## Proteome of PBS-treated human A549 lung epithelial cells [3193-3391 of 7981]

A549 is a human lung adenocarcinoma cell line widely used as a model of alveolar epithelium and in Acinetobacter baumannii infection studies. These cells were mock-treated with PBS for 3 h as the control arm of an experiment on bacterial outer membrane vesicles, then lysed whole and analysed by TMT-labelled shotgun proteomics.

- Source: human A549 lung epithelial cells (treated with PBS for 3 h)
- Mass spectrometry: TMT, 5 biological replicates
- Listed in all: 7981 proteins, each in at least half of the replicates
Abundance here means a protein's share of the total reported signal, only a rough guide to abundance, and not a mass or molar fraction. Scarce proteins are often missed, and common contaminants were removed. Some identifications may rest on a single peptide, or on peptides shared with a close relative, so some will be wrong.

symbol,protein name,amount (ppm)
MRPL10,Large ribosomal subunit protein uL10m,84
SRXN1,Sulfiredoxin-1,84
VPS36,Vacuolar protein-sorting-associated protein 36,84
DRAP1,Dr1-associated corepressor,84
CHAF1B,Chromatin assembly factor 1 subunit B,84
BORCS5,BLOC-1-related complex subunit 5,83
PTRH2,"Peptidyl-tRNA hydrolase 2, mitochondrial",83
D3DN93,,83
BAZ2A,Bromodomain adjacent to zinc finger domain protein 2A,83
TMED8,Protein TMED8,83
FAM91A1,Protein FAM91A1,83
MTR,Methionine synthase,83
BRD3,Bromodomain-containing protein 3,83
CLNS1A,Methylosome subunit pICln,83
PDRG1,p53 and DNA damage-regulated protein 1,83
OCIAD2,OCIA domain-containing protein 2,83
HDDC2,5'-deoxynucleotidase HDDC2,83
RFC3,Replication factor C subunit 3,83
TNPO3,Transportin-3,83
TFE3,Transcription factor E3,83
PHF23,PHD finger protein 23,83
ALKBH5,RNA demethylase ALKBH5,83
MAPK14,Mitogen-activated protein kinase 14,83
DNAJC10,DnaJ homolog subfamily C member 10,83
KTI12,Protein KTI12 homolog,83
ABCB10,"ATP-binding cassette sub-family B member 10, mitochondrial",83
DPF2,Zinc finger protein ubi-d4,83
hsa:51076,,83
METTL14,N(6)-adenosine-methyltransferase non-catalytic subunit METTL14,83
PDE4D,"3',5'-cyclic-AMP phosphodiesterase 4D",82
EXOSC5,Exosome complex component RRP46,82
IMP3,U3 small nucleolar ribonucleoprotein protein IMP3,82
ARSL,Arylsulfatase L,82
GYS1,"Glycogen [starch] synthase, muscle",82
ZNF687,Zinc finger protein 687,82
TAF6,Transcription initiation factor TFIID subunit 6,82
NDE1,Nuclear distribution protein nudE homolog 1,82
RABL3,Rab-like protein 3,82
TELO2,Telomere length regulation protein TEL2 homolog,82
NUBP1,Cytosolic Fe-S cluster assembly factor NUBP1,82
TMEM87A,Transmembrane protein 87A,82
ODR4,Protein odr-4 homolog,82
MRPS2,Small ribosomal subunit protein uS2m,82
CHMP3,Charged multivesicular body protein 3,82
RIOK1,Serine/threonine-protein kinase RIO1,82
SSU72,RNA polymerase II subunit A C-terminal domain phosphatase SSU72,82
BRAP,BRCA1-associated protein,82
PRKAB1,5'-AMP-activated protein kinase subunit beta-1,82
OTUD4,OTU domain-containing protein 4,82
PPIP5K2,Inositol hexakisphosphate and diphosphoinositol-pentakisphosphate kinase 2,82
D3DW06,,82
B2RC48,,82
RIN2,Ras and Rab interactor 2,82
ARHGEF18,Rho guanine nucleotide exchange factor 18,82
RHOG,Rho-related GTP-binding protein RhoG,82
EHD4,EH domain-containing protein 4,82
GOLM2,Protein GOLM2,82
MECR,"Enoyl-[acyl-carrier-protein] reductase, mitochondrial",81
LRRFIP2,Leucine-rich repeat flightless-interacting protein 2,81
MNAT1,CDK-activating kinase assembly factor MAT1,81
GNA11,Guanine nucleotide-binding protein subunit alpha-11,81
FKBP14,Peptidyl-prolyl cis-trans isomerase FKBP14,81
TRAPPC12,Trafficking protein particle complex subunit 12,81
TRAPPC3,Trafficking protein particle complex subunit 3,81
EPN1,Epsin-1,81
TSR2,Pre-rRNA-processing protein TSR2 homolog,81
YTHDF2,YTH domain-containing family protein 2,81
RDH11,Retinol dehydrogenase 11,81
NIPSNAP1,Protein NipSnap homolog 1,81
NXN,Nucleoredoxin,81
KDM2A,Lysine-specific demethylase 2A,81
POLR2I,DNA-directed RNA polymerase II subunit RPB9,81
TSPYL1,Testis-specific Y-encoded-like protein 1,81
EML3,Echinoderm microtubule-associated protein-like 3,81
DCAF1,DDB1- and CUL4-associated factor 1,81
hsa:90480,,81
RP2,Protein XRP2,81
PEA15,Astrocytic phosphoprotein PEA-15,81
JUNB,Transcription factor JunB,81
BECN1,Beclin-1,81
VTI1B,Vesicle transport through interaction with t-SNAREs homolog 1B,81
GPD1L,Glycerol-3-phosphate dehydrogenase 1-like protein,81
GTF3C2,General transcription factor 3C polypeptide 2,81
hsa:25977,,81
B4DLZ5,,81
STRBP,Spermatid perinuclear RNA-binding protein,81
DCTD,Deoxycytidylate deaminase,80
SEC62,Translocation protein SEC62,80
WDR73,Integrator complex assembly factor WDR73,80
NFRKB,Nuclear factor related to kappa-B-binding protein,80
CEP135,Centrosomal protein of 135 kDa,80
CALCOCO1,Calcium-binding and coiled-coil domain-containing protein 1,80
GALE,UDP-glucose 4-epimerase,80
EXD2,Exonuclease 3'-5' domain-containing protein 2,80
ASDURF,ASNSD1 upstream open reading frame protein,80
RPL37,Large ribosomal subunit protein eL37,80
GLRX,Glutaredoxin-1,80
ERGIC1,Endoplasmic reticulum-Golgi intermediate compartment protein 1,80
ZNF148,Zinc finger protein 148,80
WAPL,Wings apart-like protein homolog,80
ASCC1,Activating signal cointegrator 1 complex subunit 1,80
YJU2,Splicing factor YJU2,80
RPLP1,Large ribosomal subunit protein P1,80
TDP1,Tyrosyl-DNA phosphodiesterase 1,80
EAPP,E2F-associated phosphoprotein,80
SEC22B,Vesicle-trafficking protein SEC22b,80
TFB2M,"Dimethyladenosine transferase 2, mitochondrial",80
NDUFAF4,NADH dehydrogenase [ubiquinone] 1 alpha subcomplex assembly factor 4,80
GMPPA,Mannose-1-phosphate guanylyltransferase regulatory subunit alpha,80
ASF1A,Histone chaperone ASF1A,80
GNPAT,Dihydroxyacetone phosphate acyltransferase,80
JUND,Transcription factor JunD,80
FAM114A1,Protein NOXP20,80
PRR12,Proline-rich protein 12,79
B2R4E9,,79
NEDD8,Ubiquitin-like protein NEDD8,79
INTS1,Integrator complex subunit 1,79
OR1M1,Olfactory receptor 1M1,79
ENOSF1,Mitochondrial enolase superfamily member 1,79
SLC7A6OS,Probable RNA polymerase II nuclear localization protein SLC7A6OS,79
CPNE8,Copine-8,79
ZFHX3,Zinc finger homeobox protein 3,79
GOLPH3,Golgi phosphoprotein 3,79
PHIP,PH-interacting protein,79
ABCC3,ATP-binding cassette sub-family C member 3,79
CDC34,Ubiquitin-conjugating enzyme E2 R1,79
RANBP9,Ran-binding protein 9,79
RAB35,Ras-related protein Rab-35,79
H3C15,Histone H3.2,79
IRF3,Interferon regulatory factor 3,79
OXR1,Oxidation resistance protein 1,79
NHS,Actin remodeling regulator NHS,79
SGTB,Small glutamine-rich tetratricopeptide repeat-containing protein beta,79
EMSY,BRCA2-interacting transcriptional repressor EMSY,79
ATP6AP2,Renin receptor,79
DHRS7,Dehydrogenase/reductase SDR family member 7,79
TCF25,Ribosome quality control complex subunit TCF25,79
SH3RF1,E3 ubiquitin-protein ligase SH3RF1,78
RABEPK,Rab9 effector protein with kelch motifs,78
CAAP1,Caspase activity and apoptosis inhibitor 1,78
B4E2N4,,78
CEP43,Centrosomal protein 43,78
KIF1B,Kinesin-like protein KIF1B,78
TP53RK,EKC/KEOPS complex subunit TP53RK,78
DOHH,Deoxyhypusine hydroxylase,78
METTL2A,tRNA N(3)-cytidine methyltransferase METTL2A,78
TTC27,Tetratricopeptide repeat protein 27,78
ARPP19,cAMP-regulated phosphoprotein 19,78
SLC25A11,Mitochondrial 2-oxoglutarate/malate carrier protein,78
hsa:9529,,78
SCCPDH,Saccharopine dehydrogenase-like oxidoreductase,78
CENPU,Centromere protein U,78
MTHFS,5-formyltetrahydrofolate cyclo-ligase,78
AVEN,Cell death regulator Aven,78
HSCB,Iron-sulfur cluster co-chaperone protein HscB,78
RBSN,Rabenosyn-5,78
UBE2S,Ubiquitin-conjugating enzyme E2 S,78
PDPR,"Pyruvate dehydrogenase phosphatase regulatory subunit, mitochondrial",78
RELB,Transcription factor RelB,78
SIRT2,NAD-dependent protein deacetylase sirtuin-2,77
SIAE,Sialate O-acetylesterase,77
CDK5,Cyclin-dependent kinase 5,77
NCEH1,Neutral cholesterol ester hydrolase 1,77
PRIM2,DNA primase large subunit,77
MCAT,"Malonyl-CoA-acyl carrier protein transacylase, mitochondrial",77
TARBP2,RISC-loading complex subunit TARBP2,77
UBE4A,Ubiquitin conjugation factor E4 A,77
ARFIP2,Arfaptin-2,77
IDI1,Isopentenyl-diphosphate Delta-isomerase 1,77
ERMP1,Endoplasmic reticulum metallopeptidase 1,77
GMNN,Geminin,77
PLEKHA1,Pleckstrin homology domain-containing family A member 1,77
NDC80,Kinetochore protein NDC80 homolog,77
PTPA,Serine/threonine-protein phosphatase 2A activator,77
hsa:6598,,77
GNB1,Guanine nucleotide-binding protein G(I)/G(S)/G(T) subunit beta-1,77
C12orf57,Protein C10,77
hsa:54512,,77
NDUFC2,NADH dehydrogenase [ubiquinone] 1 subunit C2,77
C14orf119,Uncharacterized protein C14orf119,77
TIMM23,Mitochondrial import inner membrane translocase subunit Tim23,77
COX6C,Cytochrome c oxidase subunit 6C,77
H7BYM8,,77
INPP1,Inositol polyphosphate 1-phosphatase,77
COMMD3,COMM domain-containing protein 3,76
CMC2,COX assembly mitochondrial protein 2 homolog,76
GTF3C5,General transcription factor 3C polypeptide 5,76
UROD,Uroporphyrinogen decarboxylase,76
PAXBP1,PAX3- and PAX7-binding protein 1,76
NOP9,Nucleolar protein 9,76
MBD1,Methyl-CpG-binding domain protein 1,76
RRAS,Ras-related protein R-Ras,76
LSS,Lanosterol synthase,76
LSM14B,Protein LSM14 homolog B,76
IRS2,Insulin receptor substrate 2,76
TRIM21,E3 ubiquitin-protein ligase TRIM21,76
EP400,E1A-binding protein p400,76
MSH3,DNA mismatch repair protein Msh3,76
PALM2AKAP2,PALM2-AKAP2 fusion protein,76